# VIT_12s0178g00200 Actin-101, Vitis vinifera

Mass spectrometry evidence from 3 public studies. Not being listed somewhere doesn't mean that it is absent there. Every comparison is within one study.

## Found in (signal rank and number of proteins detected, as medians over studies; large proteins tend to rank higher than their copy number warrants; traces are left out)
berry mesocarp: no. 590 of 1400 (1 study)
berry skin: no. 700 of 1000 (1 study)
leaf petiole (Vitis vinifera with Grapevine red blotch virus): no. 1900 of 4000 (1 study)
leaf petiole: no. 1900 of 3900 (1 study)

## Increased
post-veraison vs pre-veraison — berry mesocarp of Niagara Rosada grapevine — 3.9-fold (n=3)
post-veraison vs veraison — berry mesocarp of Niagara Rosada grapevine — 3.2-fold (n=3)